# Streptomyces coelicolor SCO0731 (Putative transferase)

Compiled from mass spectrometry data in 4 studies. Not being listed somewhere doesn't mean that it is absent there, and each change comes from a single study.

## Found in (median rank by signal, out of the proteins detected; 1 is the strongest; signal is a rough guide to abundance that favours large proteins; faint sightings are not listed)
- cultured cells	no. 580 of 1900 (4 studies, 480 to 920)

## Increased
- strain 8H1B vs wild type, in Streptomyces coelicolor colonies grown on SFM agar: 1.8x (n=3)
- strain 9H1B vs wild type, in Streptomyces coelicolor colonies grown on SFM agar: 1.8x (n=3)